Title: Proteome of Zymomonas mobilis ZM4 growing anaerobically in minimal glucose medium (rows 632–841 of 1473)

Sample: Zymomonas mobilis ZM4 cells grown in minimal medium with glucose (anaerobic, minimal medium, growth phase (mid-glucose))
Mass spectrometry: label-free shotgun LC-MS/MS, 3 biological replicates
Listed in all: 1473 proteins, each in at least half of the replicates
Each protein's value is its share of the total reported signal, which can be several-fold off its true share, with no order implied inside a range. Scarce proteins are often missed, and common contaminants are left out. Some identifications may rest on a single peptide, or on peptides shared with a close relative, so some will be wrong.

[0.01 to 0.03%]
Anhydro-N-acetylmuramic acid kinase (anmK); Biotin synthase (bioB); Siroheme synthase (cysG); Peptide deformylase (def); Deoxyuridine 5'-triphosphate nucleotidohydrolase (dut); GTP-binding protein EngB (engB); Flagellar L-ring protein (flgH); Methionyl-tRNA formyltransferase (fmt); Glycerol-3-phosphate dehydrogenase [NAD(P)+] (gpsA); Hydroxylamine reductase (hcp).
Imidazole glycerol phosphate synthase subunit HisF (hisF); Phosphoribosyl-AMP cyclohydrolase (hisI); Hydroxysqualene dehydroxylase (hpnE); ATP-dependent protease subunit HslV (hslV); Probable potassium transport system protein Kup (kup); Lipoyl synthase (lipA); tRNA uridine 5-carboxymethylaminomethyl modification enzyme MnmG (mnmG); Large-conductance mechanosensitive channel (mscL); Nitrogenase iron protein (nifH); Transcriptional repressor NrdR (nrdR).
Pantothenate synthetase (panC); Phosphate-specific transport system accessory protein PhoU homolog (phoU); Phosphate import ATP-binding protein PstB (pstB); S-adenosylmethionine:tRNA ribosyltransferase-isomerase (queA); 7-cyano-7-deazaguanine synthase (queC); Ribosome-binding factor A (rbfA); 6,7-dimethyl-8-ribityllumazine synthase (ribH); Ribonuclease D (rnd); Large ribosomal subunit protein uL30 (rpmD); Ribosomal RNA small subunit methyltransferase H (rsmH).
Holliday junction branch migration complex subunit RuvB (ruvB); Protein-export protein SecB (secB); Squalene--hopene cyclase (shc); SsrA-binding protein (smpB); Thymidylate synthase (thyA); tRNA (guanine-N(7)-)-methyltransferase (trmB); Indole-3-glycerol phosphate synthase (trpC); N-(5'-phosphoribosyl)anthranilate isomerase (trpF); UvrABC system protein B (uvrB); Exodeoxyribonuclease 7 large subunit (xseA).
Heparinase II/III family protein (ZMO0019); 4Fe-4S ferredoxin-type domain-containing protein (ZMO0021); Ankyrin (ZMO0035); ZMO0041; Histidine acid phosphatase (ZMO0061); NHL repeat-containing protein (ZMO0072); CheW protein (ZMO0078); ZMO0081; Chemotaxis protein CheA (ZMO0083); Methyl-accepting chemotaxis sensory transducer (ZMO0085).
Beta-lactamase (ZMO0103); aminodeoxychorismate synthase (ZMO0113); Cys-tRNA(Pro)/Cys-tRNA(Cys) deacylase (ZMO0125); protein-tyrosine-phosphatase (ZMO0140); Uncharacterized protein (ZMO0156); MotA/TolQ/ExbB proton channel (ZMO0161); Protein TolR (ZMO0162); Cell division and transport-associated protein TolA (ZMO0164); DSBA oxidoreductase (ZMO0191); Glutamine amidotransferase of anthranilate synthase (ZMO0201).
5-formyltetrahydrofolate cyclo-ligase (ZMO0215); Short-chain dehydrogenase/reductase SDR (ZMO0226); Iron-sulfur cluster carrier protein (ZMO0236); ZMO0256; ABC transporter related protein (ZMO0275); Efflux pump membrane transporter (ZMO0283); RND efflux system, outer membrane lipoprotein, NodT family (ZMO0285); CNNM transmembrane domain-containing protein (ZMO0297); Uncharacterized protein (ZMO0298); Uncharacterized oxidoreductase YghA (ZMO0309).
ZMO0311; Amidohydrolase (ZMO0312); ZMO0347; ParB-like nuclease (ZMO0350); CDP-glycerol:poly(Glycerophosphate) glycerophosphotransferase (ZMO0352); 4-diphosphocytidyl-2C-methyl-D-erythritol synthase (ZMO0353); ZMO0354; ZMO0411; Arginase/agmatinase/formiminoglutamase (ZMO0432); Lipolytic protein G-D-S-L family (ZMO0444).
ZMO0465; HpcH/HpaI aldolase (ZMO0487); Glycosyl transferase family 2 (ZMO0503); GCN5-related N-acetyltransferase (ZMO0508); Uncharacterized acyl-CoA thioester hydrolase ZMO0511 (ZMO0511); YlxR domain-containing protein (ZMO0555); Glucose sorbosone dehydrogenase (ZMO0558); ATPase (ZMO0559); TonB-dependent receptor plug (ZMO0561); chorismate mutase (ZMO0563).
Polyprenyl synthetase (ZMO0564); Methyltransferase (ZMO0575); OmpA/MotB domain protein (ZMO0602); Flagellar motor protein MotA (ZMO0603); Flagellar basal-body rod protein FlgF (ZMO0610); Basal-body rod modification protein FlgD (ZMO0612); Flagellar assembly protein FliH (ZMO0636); Flagellar hook-associated protein 2 (ZMO0651); Chitooligosaccharide deacetylase (ZMO0654); ATP synthase F(0) sector subunit c (ZMO0668).
Polyphosphate kinase-2-related domain-containing protein (ZMO0716); TPR repeat-containing protein (ZMO0757); ZMO0759; Palmitoyl-protein thioesterase ABHD10, mitochondrial (ZMO0764); Uncharacterized protein (ZMO0767); Acriflavin resistance protein (ZMO0778); RND efflux system, outer membrane lipoprotein, NodT family (ZMO0780); Glucose-methanol-choline oxidoreductase (ZMO0787); NLP/P60 protein (ZMO0805); 6-carboxy-5,6,7,8-tetrahydropterin synthase (ZMO0818).
Pyridoxal-5'-phosphate-dependent protein beta subunit (ZMO0821); ZMO0836; Sporulation domain protein (ZMO0840); ZMO0861; Replicative DNA helicase (ZMO0865); Aldose 1-epimerase (ZMO0889); Heavy metal transport/detoxification protein (ZMO0916); Uncharacterized protein (ZMO0921); Cold-shock DNA-binding domain protein (ZMO0925); Mammalian cell entry related domain protein (ZMO0926).
Purine nucleoside permease (ZMO0970); hydroxymethylpyrimidine kinase (ZMO1003); dTTP/UTP pyrophosphatase (ZMO1013); Cysteine desulfurase (ZMO1022); Cyclopropane-fatty-acyl-phospholipid synthase (ZMO1033); LemA family protein (ZMO1043); Phage shock protein A, PspA (ZMO1063); ZMO1070; MiaB-like tRNA modifying enzyme (ZMO1071); Glucanase (ZMO1086).
Lytic murein transglycosylase (ZMO1087); Hydrolase, TatD family (ZMO1093); DNA 3'-5' helicase (ZMO1098); Double-strand break repair protein AddB (ZMO1099); histidine kinase (ZMO1105); Translocation and assembly module TamB C-terminal domain-containing protein (ZMO1173); Regulatory protein VirG (ZMO1177); Uncharacterized RNA methyltransferase ZMO1179 (ZMO1179); ZMO1190; Molybdopterin-synthase adenylyltransferase (ZMO1192).
Pyridine nucleotide-disulfide oxidoreductase dimerization region (ZMO1211); Uncharacterized protein (ZMO1221); TonB-dependent receptor (ZMO1260); Extracellular solute-binding protein family 3 (ZMO1261); Metal-binding protein (ZMO1265); uroporphyrinogen-III C-methyltransferase (ZMO1271); Glucose-methanol-choline oxidoreductase (ZMO1285); Glycosyl transferase group 1 (ZMO1287); TonB-dependent receptor plug (ZMO1298); BMFP domain-containing protein YqiC (ZMO1305).
Fumarate hydratase class I (ZMO1307); Fmu (Sun) domain protein (ZMO1320); tRNA/rRNA methyltransferase (SpoU) (ZMO1328); YceI family protein (ZMO1334); Molybdopterin binding domain protein (ZMO1350); Two component transcriptional regulator, winged helix family (ZMO1387); DUF2141 domain-containing protein (ZMO1392); N-acetyltransferase domain-containing protein (ZMO1400); RNA polymerase, sigma-24 subunit, ECF subfamily (ZMO1404); ZMO1420.
LPS-assembly lipoprotein (ZMO1434); DUF3576 domain-containing protein (ZMO1436); Purine nucleoside permease (ZMO1451); Thiamine pyrimidine synthase (ZMO1462); TonB-dependent receptor (ZMO1463); Deoxyguanosinetriphosphate triphosphohydrolase (ZMO1485); Stringent starvation protein B (ZMO1504); Uncharacterized protein (ZMO1521); Acriflavin resistance protein (ZMO1528); DNA polymerase III subunit alpha (ZMO1538).
Squalene-hopene cyclase (ZMO1548); Short-chain dehydrogenase/reductase SDR (ZMO1576); TIR protein (ZMO1589); Alanine racemase (ZMO1592); Hopanoid biosynthesis associated RND transporter like protein HpnN (ZMO1599); DUF4136 domain-containing protein (ZMO1641); Uncharacterized protein (ZMO1671); Aldo/keto reductase (ZMO1673); prephenate dehydratase (ZMO1678); Aminotransferase (ZMO1682).
ZMO1698; Outer membrane lipoprotein carrier protein LolA (ZMO1701); DNA translocase FtsK (ZMO1702); Ubiquinone biosynthesis hydroxylase, UbiH/UbiF/VisC/COQ6 family (ZMO1703); Signal peptidase I (ZMO1710); Peptidyl-prolyl cis-trans isomerase (ZMO1712); Two component transcriptional regulator, LytTR family (ZMO1738); Methionine synthase (ZMO1746); VacJ family lipoprotein (ZMO1749); ferredoxin--NADP(+) reductase (ZMO1753).
NAD(P)H quinone oxidoreductase, PIG3 family (ZMO1772); TIGR02300 family protein (ZMO1794); ZMO1797; TonB-dependent siderophore receptor (ZMO1815); Nif-specific regulatory protein (ZMO1816); Probable nicotinate-nucleotide pyrophosphorylase [carboxylating] (ZMO1870); Mitochondrial processing peptidase-like protein (ZMO1890); SmpA/OmlA domain protein (ZMO1908); DUF177 domain-containing protein (ZMO1909); Type I restriction modification DNA specificity domain-containing protein (ZMO1933).
Glycosyl transferase group 1 (ZMO1957); Secreted protein (ZMO1976); Aldo/keto reductase (ZMO1984); TonB-dependent receptor plug (ZMO1986); ZMO2031; ZMO2041; ZMOp32x020; ZMOp32x028; ZMOp33x023; ZMOp36x025.